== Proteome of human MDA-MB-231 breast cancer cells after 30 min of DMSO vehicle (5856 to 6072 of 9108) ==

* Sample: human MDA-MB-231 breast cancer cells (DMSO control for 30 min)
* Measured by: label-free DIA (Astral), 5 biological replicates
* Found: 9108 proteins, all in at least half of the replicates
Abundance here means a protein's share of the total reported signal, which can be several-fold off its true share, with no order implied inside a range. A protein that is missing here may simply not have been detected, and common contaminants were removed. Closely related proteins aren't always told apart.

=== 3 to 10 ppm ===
Gene,Protein name
ABCD1,ATP-binding cassette sub-family D member 1
ABCD4,Lysosomal cobalamin transporter ABCD4
ADAM19,Disintegrin and metalloproteinase domain-containing protein 19
AGO3,Protein argonaute-3
AHCYL2,Adenosylhomocysteinase 3
AKAP12,A-kinase anchor protein 12
ALG12,"Dol-P-Man:Man(7)GlcNAc(2)-PP-Dol alpha-1,6-mannosyltransferase"
ALKBH7,"Alpha-ketoglutarate-dependent dioxygenase alkB homolog 7, mitochondrial"
ALPP,"Alkaline phosphatase, placental type"
AMPD3,AMP deaminase 3
ANK1,Ankyrin-1
ANKRD26,Ankyrin repeat domain-containing protein 26
APOBEC3F,DNA dC->dU-editing enzyme APOBEC-3F
ARHGAP23,Rho GTPase-activating protein 23
ARHGEF11,Rho guanine nucleotide exchange factor 11
ARID4B,AT-rich interactive domain-containing protein 4B
ARL8A,ADP-ribosylation factor-like protein 8A
ARRB2,Beta-arrestin-2
ATP11C,Phospholipid-transporting ATPase IG
ATP6V0A4,V-type proton ATPase 116 kDa subunit a 4
ATP7A,Copper-transporting ATPase 1
AVEN,Cell death regulator Aven
AVL9,Late secretory pathway protein AVL9 homolog
BAZ2A,Bromodomain adjacent to zinc finger domain protein 2A
BCL2L12,Bcl-2-like protein 12
BLTP3A,Bridge-like lipid transfer protein family member 3A
BRAP,BRCA1-associated protein
BRD7,Bromodomain-containing protein 7
C1orf198,Uncharacterized protein C1orf198
C6orf132,Uncharacterized protein C6orf132
CAMKK2,Calcium/calmodulin-dependent protein kinase kinase 2
CASTOR2,Cytosolic arginine sensor for mTORC1 subunit 2
CCND1,G1/S-specific cyclin-D1
CCNT2,Cyclin-T2
CDC42EP4,Cdc42 effector protein 4
CDC45,Cell division control protein 45 homolog
CDCA7L,Cell division cycle-associated 7-like protein
CDH4,Cadherin-4
CDR2,Cerebellar degeneration-related protein 2
CELF2,CUGBP Elav-like family member 2
CHD3,Chromodomain-helicase-DNA-binding protein 3
CHIC2,Cysteine-rich hydrophobic domain-containing protein 2
CLP1,Polyribonucleotide 5'-hydroxyl-kinase Clp1
CLSPN,Claspin
CNOT4,CCR4-NOT transcription complex subunit 4
CNTNAP1,Contactin-associated protein 1
COL4A2,Collagen alpha-2(IV) chain
COL7A1,Collagen alpha-1(VII) chain
COPRS,Coordinator of PRMT5 and differentiation stimulator
COX11,"Cytochrome c oxidase assembly protein COX11, mitochondrial"
COX18,"Cytochrome c oxidase assembly protein COX18, mitochondrial"
CPEB2,Cytoplasmic polyadenylation element-binding protein 2
CPNE2,Copine-2
CUEDC2,CUE domain-containing protein 2
DCAF11,DDB1- and CUL4-associated factor 11
DDX60L,Probable ATP-dependent RNA helicase DDX60-like
DECR2,"Peroxisomal 2,4-dienoyl-CoA reductase [(3E)-enoyl-CoA-producing]"
DFFB,DNA fragmentation factor subunit beta
DNAAF2,Protein kintoun
DNAJB14,DnaJ homolog subfamily B member 14
EFCAB14,EF-hand calcium-binding domain-containing protein 14
EFR3A,Protein EFR3 homolog A
ERCC5,DNA excision repair protein ERCC-5
ERCC6,DNA excision repair protein ERCC-6
ERMP1,Endoplasmic reticulum metallopeptidase 1
FAM98C,Protein FAM98C
FBXO11,F-box only protein 11
FER,Tyrosine-protein kinase Fer
FITM2,Acyl-coenzyme A diphosphatase FITM2
GALNT4,Polypeptide N-acetylgalactosaminyltransferase 4
GATAD1,GATA zinc finger domain-containing protein 1
GLE1,mRNA export factor GLE1
GPATCH11,G patch domain-containing protein 11
GTF3C6,General transcription factor 3C polypeptide 6
GULP1,PTB domain-containing engulfment adapter protein 1
HAUS4,HAUS augmin-like complex subunit 4
HDAC7,Histone deacetylase 7
HDAC8,Histone deacetylase 8
HEATR6,HEAT repeat-containing protein 6
HJURP,Holliday junction recognition protein
IFNGR1,Interferon gamma receptor 1
IFT56,Intraflagellar transport protein 56
ILRUN,Protein ILRUN
ING2,Inhibitor of growth protein 2
INPP5B,"Type II inositol 1,4,5-trisphosphate 5-phosphatase"
INTS11,Integrator complex subunit 11
INTS8,Integrator complex subunit 8
IPO13,Importin-13
KATNB1,Katanin p80 WD40 repeat-containing subunit B1
KCTD10,BTB/POZ domain-containing adapter for CUL3-mediated RhoA degradation protein 3
KCTD20,BTB/POZ domain-containing protein KCTD20
KDM3A,Lysine-specific demethylase 3A
KIAA1191,Putative monooxygenase p33MONOX
KLHDC3,Kelch domain-containing protein 3
KLHL11,Kelch-like protein 11
KLHL4,Kelch-like protein 4
KMT2A,Histone-lysine N-methyltransferase 2A
KYNU,Kynureninase
LENG8,Leukocyte receptor cluster member 8
LIMS2,LIM and senescent cell antigen-like-containing domain protein 2
LMBRD2,G-protein coupled receptor-associated protein LMBRD2
LRCH1,Leucine-rich repeat and calponin homology domain-containing protein 1
LRRC41,Leucine-rich repeat-containing protein 41
MAML1,Mastermind-like protein 1
MAP2K7,Dual specificity mitogen-activated protein kinase kinase 7
MCL1,Induced myeloid leukemia cell differentiation protein Mcl-1
MFSD6,Major facilitator superfamily domain-containing protein 6
MGA,MAX gene-associated protein
MIEF1,Mitochondrial dynamics protein MIEF1
MKRN1,E3 ubiquitin-protein ligase makorin-1
MND1,Meiotic nuclear division protein 1 homolog
MRPL21,Large ribosomal subunit protein bL21m
MRS2,"Magnesium transporter MRS2 homolog, mitochondrial"
MTHFS,5-formyltetrahydrofolate cyclo-ligase
MTHFSD,Methenyltetrahydrofolate synthase domain-containing protein
NAAA,N-acylethanolamine-hydrolyzing acid amidase
NBEAL2,Neurobeachin-like protein 2
NCAPH2,Condensin-2 complex subunit H2
NDOR1,NADPH-dependent diflavin oxidoreductase 1
NDUFAF5,"Arginine-hydroxylase NDUFAF5, mitochondrial"
NFX1,Transcriptional repressor NF-X1
NKIRAS2,NF-kappa-B inhibitor-interacting Ras-like protein 2
NOTCH1,Neurogenic locus notch homolog protein 1
NR2C2,Nuclear receptor subfamily 2 group C member 2
NUDT8,Mitochondrial coenzyme A diphosphatase NUDT8
OPLAH,5-oxoprolinase
OSBPL1A,Oxysterol-binding protein-related protein 1
OSBPL2,Oxysterol-binding protein-related protein 2
OSGEPL1,"tRNA N6-adenosine threonylcarbamoyltransferase, mitochondrial"
OTULINL,Inactive ubiquitin thioesterase OTULINL
PAAT,ATPase PAAT
PAXIP1,PAX-interacting protein 1
PCCA,"Propionyl-CoA carboxylase alpha chain, mitochondrial"
PDZD8,PDZ domain-containing protein 8
PERP,p53 apoptosis effector related to PMP-22
PEX6,Peroxisomal ATPase PEX6
PHACTR4,Phosphatase and actin regulator 4
PHAF1,Phagosome assembly factor 1
PHC3,Polyhomeotic-like protein 3
PHF23,PHD finger protein 23
PLEKHA7,Pleckstrin homology domain-containing family A member 7
PLEKHB2,Pleckstrin homology domain-containing family B member 2
PLEKHF1,Pleckstrin homology domain-containing family F member 1
PNMA2,Paraneoplastic antigen Ma2
POLR1F,DNA-directed RNA polymerase I subunit RPA43
POLR3B,DNA-directed RNA polymerase III subunit RPC2
POLR3D,DNA-directed RNA polymerase III subunit RPC4
PPCDC,Phosphopantothenoylcysteine decarboxylase
PPP2R2D,Serine/threonine-protein phosphatase 2A 55 kDa regulatory subunit B delta isoform
PRKRIP1,PRKR-interacting protein 1
PRMT9,Protein arginine N-methyltransferase 9
PRR5L,Proline-rich protein 5-like
PTK2B,Protein-tyrosine kinase 2-beta
PUS7L,Pseudouridylate synthase PUS7L
PXDN,Peroxidasin homolog
PYURF,"Protein preY, mitochondrial"
RAB27B,Ras-related protein Rab-27B
RANBP6,Ran-binding protein 6
RB1CC1,RB1-inducible coiled-coil protein 1
RBKS,Ribokinase
RBL1,Retinoblastoma-like protein 1
RBL2,Retinoblastoma-like protein 2
RCE1,CAAX prenyl protease 2
RELB,Transcription factor RelB
RFX1,MHC class II regulatory factor RFX1
RINT1,RAD50-interacting protein 1
RMI1,RecQ-mediated genome instability protein 1
RNF169,E3 ubiquitin-protein ligase RNF169
RNF220,E3 ubiquitin-protein ligase RNF220
RPAP2,Putative RNA polymerase II subunit B1 CTD phosphatase RPAP2
RPS6KB2,Ribosomal protein S6 kinase beta-2
RSBN1L,Lysine-specific demethylase RSBN1L
SELENOF,Selenoprotein F
SGMS2,Phosphatidylcholine:ceramide cholinephosphotransferase 2
SH3PXD2B,SH3 and PX domain-containing protein 2B
SHROOM3,Protein Shroom3
SIRT3,"NAD-dependent protein deacetylase sirtuin-3, mitochondrial"
SLC2A6,"Solute carrier family 2, facilitated glucose transporter member 6"
SLC5A3,Sodium/myo-inositol cotransporter
SNTB1,Beta-1-syntrophin
SNX16,Sorting nexin-16
SOWAHC,Ankyrin repeat domain-containing protein SOWAHC
SPPL2B,Signal peptide peptidase-like 2B
SSH2,Protein phosphatase Slingshot homolog 2
STX2,Syntaxin-2
SYDE1,Rho GTPase-activating protein SYDE1
SYNJ1,Synaptojanin-1
TARBP2,RISC-loading complex subunit TARBP2
TCEAL1,Transcription elongation factor A protein-like 1
TDP2,Tyrosyl-DNA phosphodiesterase 2
TDRD3,Tudor domain-containing protein 3
TEAD1,Transcriptional enhancer factor TEF-1
THAP12,52 kDa repressor of the inhibitor of the protein kinase
TMCO4,Transmembrane and coiled-coil domain-containing protein 4
TMEM128,Transmembrane protein 128
TMEM248,Transmembrane protein 248
TMEM259,Membralin
TMEM63A,Mechanosensitive cation channel TMEM63A
TRAPPC2L,Trafficking protein particle complex subunit 2-like protein
TRIM27,Zinc finger protein RFP
TRIM3,Tripartite motif-containing protein 3
TRIM34,E3 ubiquitin-protein ligase TRIM34
TRIQK,Triple QxxK/R motif-containing protein
TSEN54,tRNA-splicing endonuclease subunit Sen54
TSPAN15,Tetraspanin-15
TSPYL1,Testis-specific Y-encoded-like protein 1
UBTD2,Ubiquitin domain-containing protein 2
WDR45B,WD repeat domain phosphoinositide-interacting protein 3
WDSUB1,"WD repeat, SAM and U-box domain-containing protein 1"
XPA,DNA repair protein complementing XP-A cells
ZC2HC1A,Zinc finger C2HC domain-containing protein 1A
ZCRB1,Zinc finger CCHC-type and RNA-binding motif-containing protein 1
ZNF280C,Zinc finger protein 280C
ZNF598,E3 ubiquitin-protein ligase ZNF598
ZNF687,Zinc finger protein 687
ZNF703,Zinc finger protein 703
ZNF787,Zinc finger protein 787